TG 18:1_38:6

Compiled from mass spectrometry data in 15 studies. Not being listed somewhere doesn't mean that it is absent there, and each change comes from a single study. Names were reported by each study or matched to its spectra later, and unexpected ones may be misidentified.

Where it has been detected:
• blood plasma (Homo sapiens) — 4 studies
• liver (Mus musculus) — 2 studies
• melanoma xenograft tumor (Homo sapiens with Mus musculus) — 1 study
• blood serum (Homo sapiens) — 1 study
• umbilical cord blood plasma (Homo sapiens) — 1 study
• feces (Homo sapiens) — 1 study
• A549 cells (Homo sapiens) — 1 study
• bone marrow-derived macrophages (Mus musculus) — 1 study
• liver tumor (Mus musculus) — 1 study
• blood plasma (Mus musculus) — 1 study
• white adipose tissue (Myotis lucifugus) — 1 study
• liver (Rattus norvegicus) — 1 study

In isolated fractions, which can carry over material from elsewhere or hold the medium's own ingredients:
• SH-SY5Y cells, endolysosomes (Homo sapiens) — 1 study

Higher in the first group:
• plasma of mice bearing A375 human melanoma xenografts; long-chain triglyceride ketogenic diet vs control diet: 1.6-fold (n=11)
• plasma of mice bearing A375 human melanoma xenografts; LCT-MCT ketogenic diet vs control diet: 1.6-fold (n=10)
• plasma of mice bearing WM3000 human melanoma xenografts; long-chain triglyceride ketogenic diet vs control diet: 2.3-fold (n=12)
• plasma of mice bearing WM3000 human melanoma xenografts; LCT-MCT ketogenic diet vs control diet: 2.8-fold (n=12); this study has 2 more such comparisons
• bone marrow-derived macrophages from male C57BL/6J mice; acetylated LDL preload vs untreated: 11-fold (n=4)
• bone marrow-derived macrophages from male C57BL/6J mice; TLR3 ligand (48 h) vs untreated: 22-fold (n=4)
• bone marrow-derived macrophages from male C57BL/6J mice; TLR4 ligand (48 h) vs untreated: 46-fold (n=4)
• bone marrow-derived macrophages from male C57BL/6J mice; TLR7 ligand (48 h) vs untreated: 1.6-fold (n=4); this study has 5 more such comparisons
• bone marrow-derived macrophages differentiated in culture from C57BL/6J mice; TLR3 ligand (24 h) vs untreated: 4.9-fold (n=4)
• bone marrow-derived macrophages differentiated in culture from C57BL/6J mice; TLR4 ligand (24 h) vs untreated: 2.8-fold (n=4)
• bone marrow-derived macrophages differentiated in culture from C57BL/6J mice; TLR3 ligand (48 h) vs untreated: 19-fold (n=4)
• bone marrow-derived macrophages differentiated in culture from C57BL/6J mice; TLR4 ligand (48 h) vs untreated: 10-fold (n=4)
• bone marrow-derived macrophages differentiated in culture from C57BL/6J mice; TLR7 ligand (48 h) vs untreated: 2.7-fold (n=4)
• bone marrow-derived macrophages from C57BL/6J mice; TLR2 ligand (48 h) vs untreated: 1.9-fold (n=4)
• bone marrow-derived macrophages from C57BL/6J mice; TLR3 ligand (48 h) vs untreated: 45-fold (n=4)
• bone marrow-derived macrophages from C57BL/6J mice; TLR4 ligand (48 h) vs untreated: 17-fold (n=4)
• bone marrow-derived macrophages from C57BL/6J mice; TLR7 ligand (48 h) vs untreated: 8.9-fold (n=4); this study has 2 more such comparisons
• bone marrow-derived macrophages from C57BL/6J mice, wild-type; interferon-beta vs untreated: 1.6-fold (n=4)
• bone marrow-derived macrophages from C57BL/6J mice, wild-type; interferon-gamma vs untreated: 2.4-fold (n=4)
• bone marrow-derived macrophages from C57BL/6J mice, wild-type; TLR3 ligand vs untreated: 13-fold (n=4)
• bone marrow-derived macrophages from C57BL/6J mice, wild-type; TLR4 ligand vs untreated: 4.6-fold (n=4); this study has 4 more such comparisons
• liver of adult male C57BL/6N mice; high fat diet vs control diet, both PBS injected: 10-fold (n=4)

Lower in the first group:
• bone marrow-derived macrophages from male C57BL/6J mice; TLR2 ligand (48 h) vs untreated: quantified only in untreated (n=4)
• bone marrow-derived macrophages from male C57BL/6J mice; TLR9 ligand (48 h) vs untreated: quantified only in untreated (n=4)